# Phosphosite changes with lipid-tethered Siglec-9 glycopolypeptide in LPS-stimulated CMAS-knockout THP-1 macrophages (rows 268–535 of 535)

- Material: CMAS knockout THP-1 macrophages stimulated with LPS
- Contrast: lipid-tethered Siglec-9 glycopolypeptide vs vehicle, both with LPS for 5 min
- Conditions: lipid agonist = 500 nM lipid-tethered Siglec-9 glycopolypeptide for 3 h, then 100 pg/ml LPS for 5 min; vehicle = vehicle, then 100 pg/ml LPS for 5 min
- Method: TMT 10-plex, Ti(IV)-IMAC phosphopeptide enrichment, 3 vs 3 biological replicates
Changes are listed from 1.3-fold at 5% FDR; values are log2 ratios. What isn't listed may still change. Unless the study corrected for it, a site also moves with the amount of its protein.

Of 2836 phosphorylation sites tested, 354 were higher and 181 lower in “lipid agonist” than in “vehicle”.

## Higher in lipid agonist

| Symbol | Site | Protein id | Protein | Log2 fold change | Replicates agreeing |
| --- | --- | --- | --- | --- | --- |
| TXLNG | S105 | Q9NUQ3 | Gamma-taxilin | +1.0 | 3/3 |
| ZC3H11A | S108 | O75152 | Zinc finger CCCH domain-containing protein 11A | +1.0 | 3/3 |
| CCDC9 | S386 | Q9Y3X0 | Coiled-coil domain-containing protein 9 | +1.0 | 3/3 |
| DDI2 | S194 | Q5TDH0 | Protein DDI1 homolog 2 | +0.9 | 3/3 |
| PIK3CG | S449 | P48736 | Phosphatidylinositol 4,5-bisphosphate 3-kinase catalytic subunit gamma isoform | +0.9 | 3/3 |
| CCDC86 | S217 | Q9H6F5 | Coiled-coil domain-containing protein 86 | +0.9 | 3/3 |
| CRYBG1 | S892 | Q9Y4K1 | Beta/gamma crystallin domain-containing protein 1 | +0.9 | 3/3 |
| NELFE | S115 | P18615 | Negative elongation factor E | +0.9 | 3/3 |
| Q6ZSR9 | S300 | Q6ZSR9 | Uncharacterized protein FLJ45252 | +0.9 | 3/3 |
| STK10 | T952 | O94804 | Serine/threonine-protein kinase 10 | +0.9 | 3/3 |
| STAT1 | S727 | P42224 | Signal transducer and activator of transcription 1-alpha/beta | +0.9 | 3/3 |
| PTPN7 | S110 | P35236 | Tyrosine-protein phosphatase non-receptor type 7 | +0.9 | 3/3 |
| SYMPK | S494 | Q92797 | Symplekin | +0.9 | 3/3 |
| INTS1 | S1318 | Q8N201 | Integrator complex subunit 1 | +0.9 | 3/3 |
| SFT2D1 | S9 | Q8WV19 | Vesicle transport protein SFT2A | +0.9 | 3/3 |
| Q6ZSR9 | S175 | Q6ZSR9 | Uncharacterized protein FLJ45252 | +0.9 | 2/2 |
| MAP4 | S280 | P27816 | Microtubule-associated protein 4 | +0.9 | 3/3 |
| ZFYVE16 | S939 | Q7Z3T8 | Zinc finger FYVE domain-containing protein 16 | +0.9 | 3/3 |
| AHNAK | S1298 | Q09666 | Neuroblast differentiation-associated protein AHNAK | +0.9 | 3/3 |
| MBP | S112 | P02686 | Myelin basic protein | +0.9 | 3/3 |
| DIDO1 | S1456 | Q9BTC0 | Death-inducer obliterator 1 | +0.9 | 3/3 |
| DYNC1LI1 | S516 | Q9Y6G9 | Cytoplasmic dynein 1 light intermediate chain 1 | +0.9 | 3/3 |
| RBM34 | S14 | P42696 | RNA-binding protein 34 | +0.9 | 3/3 |
| TJAP1 | S300 | Q5JTD0 | Tight junction-associated protein 1 | +0.9 | 3/3 |
| HTATSF1 | S389 | O43719 | 17S U2 SnRNP complex component HTATSF1 | +0.9 | 3/3 |
| PTPN7 | T66 | P35236 | Tyrosine-protein phosphatase non-receptor type 7 | +0.9 | 3/3 |
| GLYR1 | S130 | Q49A26 | Cytokine-like nuclear factor N-PAC | +0.9 | 3/3 |
| MYO9B | S1290 | Q13459 | Unconventional myosin-IXb | +0.9 | 3/3 |
| TRIM33 | S1119 | Q9UPN9 | E3 ubiquitin-protein ligase TRIM33 | +0.9 | 3/3 |
| MAP1S | S600 | Q66K74 | Microtubule-associated protein 1S | +0.9 | 3/3 |
| HUWE1 | S3662 | Q7Z6Z7 | E3 ubiquitin-protein ligase HUWE1 | +0.9 | 3/3 |
| RASGRP2 | S394 | Q7LDG7 | RAS guanyl-releasing protein 2 | +0.9 | 3/3 |
| PRKAA1 | S508 | Q13131 | 5'-AMP-activated protein kinase catalytic subunit alpha-1 | +0.9 | 3/3 |
| NDRG3 | S361 | Q9UGV2 | Protein NDRG3 | +0.9 | 3/3 |
| AHNAK | T5794 | Q09666 | Neuroblast differentiation-associated protein AHNAK | +0.8 | 3/3 |
| CAMSAP1 | S534 | Q5T5Y3 | Calmodulin-regulated spectrin-associated protein 1 | +0.8 | 3/3 |
| PEA15 | S116 | Q15121 | Astrocytic phosphoprotein PEA-15 | +0.8 | 3/3 |
| BOD1L1 | S635 | Q8NFC6 | Biorientation of chromosomes in cell division protein 1-like 1 | +0.8 | 3/3 |
| DOCK8 | S2096 | Q8NF50 | Dedicator of cytokinesis protein 8 | +0.8 | 3/3 |
| RBM33 | S973 | Q96EV2 | RNA-binding protein 33 | +0.8 | 3/3 |
| SUGT1 | T265 | Q9Y2Z0 | Protein SGT1 homolog | +0.8 | 3/3 |
| NEMF | S798 | O60524 | Ribosome quality control complex subunit NEMF | +0.8 | 3/3 |
| MYO9B | S1405 | Q13459 | Unconventional myosin-IXb | +0.8 | 3/3 |
| THOC2 | S1393 | Q8NI27 | THO complex subunit 2 | +0.8 | 3/3 |
| TANK | S208 | Q92844 | TRAF family member-associated NF-kappa-B activator | +0.8 | 3/3 |
| OTUD4 | S1006 | Q01804 | OTU domain-containing protein 4 | +0.8 | 3/3 |
| AHNAK | S5261 | Q09666 | Neuroblast differentiation-associated protein AHNAK | +0.8 | 3/3 |
| ASAP1 | S1008 | Q9ULH1 | Arf-GAP with SH3 domain, ANK repeat and PH domain-containing protein 1 | +0.8 | 3/3 |
| FERMT3 | S337 | Q86UX7 | Fermitin family homolog 3 | +0.8 | 3/3 |
| GORASP2 | T433 | Q9H8Y8 | Golgi reassembly-stacking protein 2 | +0.8 | 3/3 |
| HSPB1 | S65 | P04792 | Heat shock protein beta-1 | +0.8 | 3/3 |
| FRYL | S2272 | O94915 | Protein furry homolog-like | +0.8 | 3/3 |
| VIM | S430 | P08670 | Vimentin | +0.8 | 3/3 |
| UBE2O | S839 | Q9C0C9 | (E3-independent) E2 ubiquitin-conjugating enzyme | +0.8 | 3/3 |
| RCSD1 | S105 | Q6JBY9 | CapZ-interacting protein | +0.8 | 3/3 |
| HUWE1 | S3919 | Q7Z6Z7 | E3 ubiquitin-protein ligase HUWE1 | +0.8 | 3/3 |
| CCAR1 | S832 | Q8IX12 | Cell division cycle and apoptosis regulator protein 1 | +0.8 | 3/3 |
| CAP1 | S275 | Q01518 | Adenylyl cyclase-associated protein 1 | +0.8 | 3/3 |
| TMSB4X | T23 | P62328 | Thymosin beta-4 | +0.8 | 3/3 |
| PDXDC1 | S786 | Q6P996 | Pyridoxal-dependent decarboxylase domain-containing protein 1 | +0.8 | 3/3 |
| LCP1 | S5 | P13796 | Plastin-2 | +0.8 | 3/3 |
| NCBP1 | S7 | Q09161 | Nuclear cap-binding protein subunit 1 | +0.8 | 3/3 |
| PPP1R18 | S368 | Q6NYC8 | Phostensin | +0.8 | 3/3 |
| HUWE1 | T2889 | Q7Z6Z7 | E3 ubiquitin-protein ligase HUWE1 | +0.8 | 3/3 |
| PPP1R10 | S313 | Q96QC0 | Serine/threonine-protein phosphatase 1 regulatory subunit 10 | +0.8 | 3/3 |
| HOMER3 | S159 | Q9NSC5 | Homer protein homolog 3 | +0.8 | 3/3 |
| USP15 | S229 | Q9Y4E8 | Ubiquitin carboxyl-terminal hydrolase 15 | +0.8 | 3/3 |
| EPS15 | S796 | P42566 | Epidermal growth factor receptor substrate 15 | +0.8 | 3/3 |
| QRICH1 | S345 | Q2TAL8 | Transcriptional regulator QRICH1 | +0.8 | 3/3 |
| TMSB4X | S2 | P62328 | Thymosin beta-4 | +0.8 | 3/3 |
| MYO9B | T1346 | Q13459 | Unconventional myosin-IXb | +0.8 | 3/3 |
| SRGAP2 | S994 | O75044 | SLIT-ROBO Rho GTPase-activating protein 2 | +0.8 | 3/3 |
| AHNAK | S3412 | Q09666 | Neuroblast differentiation-associated protein AHNAK | +0.7 | 3/3 |
| UBXN1 | S200 | Q04323 | UBX domain-containing protein 1 | +0.7 | 3/3 |
| HMGA1 | S36 | P17096 | High mobility group protein HMG-I/HMG-Y | +0.7 | 3/3 |
| IWS1 | S720 | Q96ST2 | Protein IWS1 homolog | +0.7 | 3/3 |
| GIGYF2 | S201 | Q6Y7W6 | GRB10-interacting GYF protein 2 | +0.7 | 3/3 |
| SART1 | S448 | O43290 | U4/U6.U5 tri-snRNP-associated protein 1 | +0.7 | 3/3 |
| LIMA1 | S698 | Q9UHB6 | LIM domain and actin-binding protein 1 | +0.7 | 3/3 |
| PRRC2C | T822 | Q9Y520 | Protein PRRC2C | +0.7 | 3/3 |
| PALM2AKAP2 | S624 | Q9Y2D5 | PALM2-AKAP2 fusion protein | +0.7 | 3/3 |
| RETREG3 | S26 | Q86VR2 | Reticulophagy regulator 3 | +0.7 | 3/3 |
| ARHGAP4 | S860 | P98171 | Rho GTPase-activating protein 4 | +0.7 | 3/3 |
| EIF4G1 | S1185 | Q04637 | Eukaryotic translation initiation factor 4 gamma 1 | +0.7 | 3/3 |
| LAIR1 | S268 | Q6GTX8 | Leukocyte-associated immunoglobulin-like receptor 1 | +0.7 | 3/3 |
| GPKOW | S42 | Q92917 | G-patch domain and KOW motifs-containing protein | +0.7 | 3/3 |
| ANKS1A | S620 | Q92625 | Ankyrin repeat and SAM domain-containing protein 1A | +0.7 | 3/3 |
| ACIN1 | S240 | Q9UKV3 | Apoptotic chromatin condensation inducer in the nucleus | +0.7 | 3/3 |
| DOK1 | S269 | Q99704 | Docking protein 1 | +0.7 | 3/3 |
| AHNAK | S4995 | Q09666 | Neuroblast differentiation-associated protein AHNAK | +0.7 | 3/3 |
| TPRN | S362 | Q4KMQ1 | Taperin | +0.7 | 3/3 |
| SH3BP5L | S30 | Q7L8J4 | SH3 domain-binding protein 5-like | +0.7 | 3/3 |
| SNX2 | T104 | O60749 | Sorting nexin-2 | +0.7 | 3/3 |
| EIF6 | S243 | P56537 | Eukaryotic translation initiation factor 6 | +0.7 | 3/3 |
| DCAF1 | S979 | Q9Y4B6 | DDB1- and CUL4-associated factor 1 | +0.7 | 3/3 |
| IRAG2 | S459 | Q12912 | Inositol 1,4,5-triphosphate receptor associated 2 | +0.7 | 3/3 |
| EIF4B | S459 | P23588 | Eukaryotic translation initiation factor 4B | +0.7 | 3/3 |
| MAPK14 | Y182 | Q16539 | Mitogen-activated protein kinase 14 | +0.7 | 3/3 |
| MIDEAS | S996 | Q6PJG2 | Mitotic deacetylase-associated SANT domain protein | +0.7 | 3/3 |
| ZFP36 | S186 | P26651 | mRNA decay activator protein ZFP36 | +0.7 | 3/3 |
| PPP1R18 | S195 | Q6NYC8 | Phostensin | +0.7 | 3/3 |
| PLEKHA2 | S314 | Q9HB19 | Pleckstrin homology domain-containing family A member 2 | +0.6 | 3/3 |
| TRIM28 | S473 | Q13263 | Transcription intermediary factor 1-beta | +0.6 | 3/3 |
| STMN1 | S63 | P16949 | Stathmin | +0.6 | 3/3 |
| MEF2C | S228 | Q06413 | Myocyte-specific enhancer factor 2C | +0.6 | 3/3 |
| RPS6 | S244 | P62753 | Small ribosomal subunit protein eS6 | +0.6 | 3/3 |
| NEK9 | S869 | Q8TD19 | Serine/threonine-protein kinase Nek9 | +0.6 | 3/3 |
| PCM1 | S1188 | Q15154 | Pericentriolar material 1 protein | +0.6 | 3/3 |
| VASP | T284 | P50552 | Vasodilator-stimulated phosphoprotein | +0.6 | 3/3 |
| RIF1 | S2393 | Q5UIP0 | Telomere-associated protein RIF1 | +0.6 | 3/3 |
| CD2AP | S510 | Q9Y5K6 | CD2-associated protein | +0.6 | 3/3 |
| PDLIM7 | S217 | Q9NR12 | PDZ and LIM domain protein 7 | +0.6 | 3/3 |
| ATXN2L | S111 | Q8WWM7 | Ataxin-2-like protein | +0.6 | 3/3 |
| ITGAL | S1145 | P20701 | Integrin alpha-L | +0.6 | 3/3 |
| HTT | S1874 | P42858 | Huntingtin | +0.6 | 3/3 |
| ARK2N | S66 | Q96B23 | Protein ARK2N | +0.6 | 3/3 |
| IL16 | S946 | Q14005 | Pro-interleukin-16 | +0.6 | 3/3 |
| RIPK2 | S531 | O43353 | Receptor-interacting serine/threonine-protein kinase 2 | +0.6 | 3/3 |
| ATXN2L | S449 | Q8WWM7 | Ataxin-2-like protein | +0.6 | 3/3 |
| SYNPO2 | S604 | Q9UMS6 | Synaptopodin-2 | +0.6 | 3/3 |
| AHNAK | S210 | Q09666 | Neuroblast differentiation-associated protein AHNAK | +0.6 | 3/3 |
| UBR4 | S1760 | Q5T4S7 | E3 ubiquitin-protein ligase UBR4 | +0.6 | 3/3 |
| SUN2 | S12 | Q9UH99 | SUN domain-containing protein 2 | +0.6 | 3/3 |
| ZMYND8 | S406 | Q9ULU4 | MYND-type zinc finger-containing chromatin reader ZMYND8 | +0.6 | 3/3 |
| NUFIP2 | S629 | Q7Z417 | FMR1-interacting protein NUFIP2 | +0.6 | 3/3 |
| USP36 | S807 | Q9P275 | Ubiquitin carboxyl-terminal hydrolase 36 | +0.6 | 3/3 |
| MAPRE1 | S155 | Q15691 | Microtubule-associated protein RP/EB family member 1 | +0.6 | 3/3 |
| YBX1 | S209 | P67809 | Y-box-binding protein 1 | +0.6 | 3/3 |
| SRRM2 | T2289 | Q9UQ35 | Serine/arginine repetitive matrix protein 2 | +0.6 | 3/3 |
| PXN | S119 | P49023 | Paxillin | +0.6 | 3/3 |
| GATAD2B | S486 | Q8WXI9 | Transcriptional repressor p66-beta | +0.6 | 3/3 |
| AHNAK | S135 | Q09666 | Neuroblast differentiation-associated protein AHNAK | +0.6 | 3/3 |
| DGKZ | S781 | Q13574 | Diacylglycerol kinase zeta | +0.6 | 3/3 |
| LIMA1 | S490 | Q9UHB6 | LIM domain and actin-binding protein 1 | +0.6 | 3/3 |
| HTATSF1 | S387 | O43719 | 17S U2 SnRNP complex component HTATSF1 | +0.6 | 3/3 |
| EIF4G1 | S1231 | Q04637 | Eukaryotic translation initiation factor 4 gamma 1 | +0.6 | 3/3 |
| PFKL | S775 | P17858 | ATP-dependent 6-phosphofructokinase, liver type | +0.5 | 3/3 |
| PLEC | S1721 | Q15149 | Plectin | +0.5 | 3/3 |
| MDC1 | S1775 | Q14676 | Mediator of DNA damage checkpoint protein 1 | +0.5 | 3/3 |
| CFL1 | T25 | P23528 | Cofilin-1 | +0.5 | 3/3 |
| JUN | S243 | P05412 | Transcription factor Jun | +0.5 | 3/3 |
| PSMA5 | S16 | P28066 | Proteasome subunit alpha type-5 | +0.5 | 3/3 |
| CCDC88B | S436 | A6NC98 | Coiled-coil domain-containing protein 88B | +0.5 | 3/3 |
| RPS20 | T9 | P60866 | Small ribosomal subunit protein uS10 | +0.5 | 3/3 |
| MBP | S96 | P02686 | Myelin basic protein | +0.5 | 3/3 |
| SIPA1 | S1036 | Q96FS4 | Signal-induced proliferation-associated protein 1 | +0.5 | 3/3 |
| REPS1 | S143 | Q96D71 | RalBP1-associated Eps domain-containing protein 1 | +0.5 | 3/3 |
| MICAL1 | S617 | Q8TDZ2 | [F-actin]-monooxygenase MICAL1 | +0.5 | 3/3 |
| PLXNA1 | Y377 | Q9UIW2 | Plexin-A1 | +0.5 | 3/3 |
| PCM1 | S1435 | Q15154 | Pericentriolar material 1 protein | +0.5 | 3/3 |
| EIF4G1 | T1211 | Q04637 | Eukaryotic translation initiation factor 4 gamma 1 | +0.5 | 3/3 |
| CENPC | S773 | Q03188 | Centromere protein C | +0.5 | 3/3 |
| MEF2D | S472 | Q14814 | Myocyte-specific enhancer factor 2D | +0.5 | 3/3 |
| ZBTB21 | S1003 | Q9ULJ3 | Zinc finger and BTB domain-containing protein 21 | +0.5 | 3/3 |
| ZFP36 | S323 | P26651 | mRNA decay activator protein ZFP36 | +0.5 | 3/3 |
| MAP1S | S741 | Q66K74 | Microtubule-associated protein 1S | +0.5 | 3/3 |
| TTC39B | S120 | Q5VTQ0 | Tetratricopeptide repeat protein 39B | +0.5 | 3/3 |
| CEP170 | S667 | Q5SW79 | Centrosomal protein of 170 kDa | +0.5 | 3/3 |
| ZFR | S1054 | Q96KR1 | Zinc finger RNA-binding protein | +0.5 | 3/3 |
| SRSF11 | S207 | Q05519 | Serine/arginine-rich splicing factor 11 | +0.5 | 3/3 |
| PTPRC | S1299 | P08575 | Receptor-type tyrosine-protein phosphatase C | +0.5 | 3/3 |
| SLC20A2 | S422 | Q08357 | Sodium-dependent phosphate transporter 2 | +0.5 | 3/3 |
| WDR44 | S50 | Q5JSH3 | WD repeat-containing protein 44 | +0.5 | 3/3 |
| RCSD1 | S179 | Q6JBY9 | CapZ-interacting protein | +0.5 | 3/3 |
| ARHGEF12 | S309 | Q9NZN5 | Rho guanine nucleotide exchange factor 12 | +0.5 | 3/3 |
| REPS1 | S482 | Q96D71 | RalBP1-associated Eps domain-containing protein 1 | +0.5 | 3/3 |
| HSPB1 | S176 | P04792 | Heat shock protein beta-1 | +0.5 | 3/3 |
| BUD13 | S325 | Q9BRD0 | BUD13 homolog | +0.5 | 3/3 |
| UBR5 | S1549 | O95071 | E3 ubiquitin-protein ligase UBR5 | +0.5 | 3/3 |
| SLBP | S20 | Q14493 | Histone RNA hairpin-binding protein | +0.5 | 3/3 |
| ZYX | S281 | Q15942 | Zyxin | +0.5 | 3/3 |
| TAB2 | S450 | Q9NYJ8 | TGF-beta-activated kinase 1 and MAP3K7-binding protein 2 | +0.5 | 3/3 |
| BIN2 | T478 | Q9UBW5 | Bridging integrator 2 | +0.5 | 3/3 |
| ARHGAP4 | S930 | P98171 | Rho GTPase-activating protein 4 | +0.5 | 3/3 |
| DNM1L | S616 | O00429 | Dynamin-1-like protein | +0.5 | 3/3 |
| PAK1 | S223 | Q13153 | Serine/threonine-protein kinase PAK 1 | +0.4 | 3/3 |
| SCAMP3 | S76 | O14828 | Secretory carrier-associated membrane protein 3 | +0.4 | 3/3 |
| RPRD2 | S1099 | Q5VT52 | Regulation of nuclear pre-mRNA domain-containing protein 2 | +0.4 | 3/3 |
| GMIP | S234 | Q9P107 | GEM-interacting protein | +0.4 | 3/3 |
| EVL | S354 | Q9UI08 | Ena/VASP-like protein | +0.4 | 3/3 |
| AHNAK | S93 | Q09666 | Neuroblast differentiation-associated protein AHNAK | +0.4 | 3/3 |
| EIF4G1 | S1209 | Q04637 | Eukaryotic translation initiation factor 4 gamma 1 | +0.4 | 3/3 |
| RLF | S1628 | Q13129 | Zinc finger protein Rlf | +0.4 | 3/3 |
| RTN3 | S30 | O95197 | Reticulon-3 | +0.4 | 3/3 |
| ASAP1 | S1027 | Q9ULH1 | Arf-GAP with SH3 domain, ANK repeat and PH domain-containing protein 1 | +0.4 | 3/3 |
| INPP5D | T963 | Q92835 | Phosphatidylinositol 3,4,5-trisphosphate 5-phosphatase 1 | +0.4 | 3/3 |
| FAM83H | S974 | Q6ZRV2 | Protein FAM83H | +0.4 | 3/3 |
| MACF1 | S3331 | Q9UPN3 | Microtubule-actin cross-linking factor 1, isoforms 1/2/3/4/5 | +0.4 | 3/3 |
| WIZ | S996 | O95785 | Protein Wiz | +0.4 | 3/3 |
| PPP6R1 | S759 | Q9UPN7 | Serine/threonine-protein phosphatase 6 regulatory subunit 1 | +0.4 | 3/3 |
| ATXN2L | S559 | Q8WWM7 | Ataxin-2-like protein | +0.4 | 3/3 |
| MARCKSL1 | S36 | P49006 | MARCKS-related protein | +0.4 | 3/3 |
| RTN4 | S7 | Q9NQC3 | Reticulon-4 | +0.4 | 3/3 |
| NUP214 | S1023 | P35658 | Nuclear pore complex protein Nup214 | +0.4 | 3/3 |
| NIBAN2 | S641 | Q96TA1 | Protein Niban 2 | +0.4 | 3/3 |
| SMARCD2 | T217 | Q92925 | SWI/SNF-related matrix-associated actin-dependent regulator of chromatin subfamily D member 2 | +0.4 | 3/3 |
| CHAMP1 | S214 | Q96JM3 | Chromosome alignment-maintaining phosphoprotein 1 | +0.4 | 3/3 |
| LMNB2 | S419 | Q03252 | Lamin-B2 | +0.4 | 3/3 |
| PPP1R9B | S100 | Q96SB3 | Neurabin-2 | +0.4 | 3/3 |
| RANBP1 | S60 | P43487 | Ran-specific GTPase-activating protein | +0.4 | 3/3 |
| TPD52L2 | S12 | O43399 | Tumor protein D54 | +0.4 | 3/3 |
| GPN1 | S314 | Q9HCN4 | GPN-loop GTPase 1 | +0.4 | 3/3 |
| NSUN2 | S456 | Q08J23 | RNA cytosine C(5)-methyltransferase NSUN2 | +0.4 | 3/3 |
| CLINT1 | S299 | Q14677 | Clathrin interactor 1 | +0.4 | 3/3 |
| TCOF1 | S1350 | Q13428 | Treacle protein | +0.4 | 3/3 |
| NFATC2IP | S204 | Q8NCF5 | NFATC2-interacting protein | +0.4 | 3/3 |
| RBM15B | S552 | Q8NDT2 | Putative RNA-binding protein 15B | +0.4 | 3/3 |
| APBB1IP | S526 | Q7Z5R6 | Amyloid beta A4 precursor protein-binding family B member 1-interacting protein | +0.4 | 3/3 |
| HSP90AA1 | S263 | P07900 | Heat shock protein HSP 90-alpha | +0.4 | 3/3 |
| ZNF281 | S651 | Q9Y2X9 | Zinc finger protein 281 | +0.4 | 3/3 |
| PDS5B | S1257 | Q9NTI5 | Sister chromatid cohesion protein PDS5 homolog B | +0.4 | 3/3 |
| UPF1 | S1107 | Q92900 | Regulator of nonsense transcripts 1 | +0.4 | 3/3 |
| MARCKS | S145 | P29966 | Myristoylated alanine-rich C-kinase substrate | +0.4 | 3/3 |
| PCM1 | S1335 | Q15154 | Pericentriolar material 1 protein | +0.4 | 3/3 |
| ILF3 | S482 | Q12906 | Interleukin enhancer-binding factor 3 | +0.4 | 3/3 |
| NUP98 | T670 | P52948 | Nuclear pore complex protein Nup98-Nup96 | +0.4 | 3/3 |
| FOXK2 | S170 | Q01167 | Forkhead box protein K2 | +0.4 | 3/3 |
| EVL | S349 | Q9UI08 | Ena/VASP-like protein | +0.4 | 3/3 |
| USP24 | S1299 | Q9UPU5 | Ubiquitin carboxyl-terminal hydrolase 24 | +0.4 | 3/3 |
| MSN | S384 | P26038 | Moesin | +0.4 | 3/3 |

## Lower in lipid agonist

| Gene | Residue | Accession | Protein name | Log2 fold change | Replicates agreeing |
| --- | --- | --- | --- | --- | --- |
| PLEKHO1 | S239 | Q53GL0 | Pleckstrin homology domain-containing family O member 1 | -0.5 | 3/3 |
| PDLIM2 | S129 | Q96JY6 | PDZ and LIM domain protein 2 | -0.5 | 3/3 |
| SMARCC1 | S310 | Q92922 | SWI/SNF complex subunit SMARCC1 | -0.5 | 3/3 |
| ARHGEF7 | S676 | Q14155 | Rho guanine nucleotide exchange factor 7 | -0.5 | 3/3 |
| MYO9B | S1267 | Q13459 | Unconventional myosin-IXb | -0.5 | 3/3 |
| CEP170 | S1112 | Q5SW79 | Centrosomal protein of 170 kDa | -0.5 | 3/3 |
| PRPF40A | S888 | O75400 | Pre-mRNA-processing factor 40 homolog A | -0.4 | 3/3 |
| NUCKS1 | S19 | Q9H1E3 | Nuclear ubiquitous casein and cyclin-dependent kinase substrate 1 | -0.4 | 3/3 |
| SAFB | S601 | Q15424 | Scaffold attachment factor B1 | -0.4 | 3/3 |
| SH3GL1 | S288 | Q99961 | Endophilin-A2 | -0.4 | 3/3 |
| WDR59 | S603 | Q6PJI9 | GATOR2 complex protein WDR59 | -0.4 | 3/3 |
| PHKB | S27 | Q93100 | Phosphorylase b kinase regulatory subunit beta | -0.4 | 3/3 |
| EPB41L2 | S87 | O43491 | Band 4.1-like protein 2 | -0.4 | 3/3 |
| GIGYF2 | T382 | Q6Y7W6 | GRB10-interacting GYF protein 2 | -0.4 | 3/3 |
| ARHGAP4 | S906 | P98171 | Rho GTPase-activating protein 4 | -0.4 | 3/3 |
| PPP4R3A | S741 | Q6IN85 | Serine/threonine-protein phosphatase 4 regulatory subunit 3A | -0.4 | 3/3 |
| REPS1 | S272 | Q96D71 | RalBP1-associated Eps domain-containing protein 1 | -0.4 | 3/3 |
| LRCH4 | S513 | O75427 | Leucine-rich repeat and calponin homology domain-containing protein 4 | -0.4 | 3/3 |
| YBX1 | S174 | P67809 | Y-box-binding protein 1 | -0.4 | 3/3 |
| RPS17 | S113 | P08708 | Small ribosomal subunit protein eS17 | -0.4 | 3/3 |
| AHNAK | S5400 | Q09666 | Neuroblast differentiation-associated protein AHNAK | -0.4 | 3/3 |
| DCP1A | S353 | Q9NPI6 | mRNA-decapping enzyme 1A | -0.4 | 3/3 |
| PPP1R3G | S86 | B7ZBB8 | Protein phosphatase 1 regulatory subunit 3G | -0.4 | 3/3 |
| BAZ1B | S349 | Q9UIG0 | Tyrosine-protein kinase BAZ1B | -0.4 | 3/3 |
| CFL1 | S3 | P23528 | Cofilin-1 | -0.4 | 3/3 |
| NUCKS1 | T179 | Q9H1E3 | Nuclear ubiquitous casein and cyclin-dependent kinase substrate 1 | -0.4 | 3/3 |
| SUZ12 | S546 | Q15022 | Polycomb protein SUZ12 | -0.4 | 3/3 |
| TPD52L2 | S166 | O43399 | Tumor protein D54 | -0.4 | 3/3 |
| GMIP | S243 | Q9P107 | GEM-interacting protein | -0.4 | 3/3 |
| PRAM1 | S334 | Q96QH2 | PML-RARA-regulated adapter molecule 1 | -0.4 | 3/3 |
| ZYX | S308 | Q15942 | Zyxin | -0.4 | 3/3 |
| SNTB2 | S110 | Q13425 | Beta-2-syntrophin | -0.4 | 3/3 |
| CSTF2 | S524 | P33240 | Cleavage stimulation factor subunit 2 | -0.4 | 3/3 |
| MTDH | S568 | Q86UE4 | Protein LYRIC | -0.4 | 3/3 |
| RBM14 | S627 | Q96PK6 | RNA-binding protein 14 | -0.4 | 3/3 |
| MYO1F | S1023 | O00160 | Unconventional myosin-If | -0.4 | 3/3 |
| PARVA | S19 | Q9NVD7 | Alpha-parvin | -0.4 | 3/3 |
| PRPF38B | S475 | Q5VTL8 | Pre-mRNA-splicing factor 38B | -0.4 | 3/3 |
| SYMPK | S1243 | Q92797 | Symplekin | -0.4 | 3/3 |
| KIF13B | S1644 | Q9NQT8 | Kinesin-like protein KIF13B | -0.4 | 3/3 |
| ESYT2 | S739 | A0FGR8 | Extended synaptotagmin-2 | -0.4 | 3/3 |
| U2SURP | S67 | O15042 | U2 snRNP-associated SURP motif-containing protein | -0.4 | 3/3 |
| ZC3H13 | S242 | Q5T200 | Zinc finger CCCH domain-containing protein 13 | -0.4 | 3/3 |
| AP3D1 | S9 | O14617 | AP-3 complex subunit delta-1 | -0.4 | 3/3 |
| MAP4 | S1073 | P27816 | Microtubule-associated protein 4 | -0.4 | 3/3 |
| EI24 | S56 | O14681 | Etoposide-induced protein 2.4 homolog | -0.4 | 3/3 |
| SPAG9 | T365 | O60271 | C-Jun-amino-terminal kinase-interacting protein 4 | -0.4 | 3/3 |
| TAOK3 | S442 | Q9H2K8 | Serine/threonine-protein kinase TAO3 | -0.4 | 3/3 |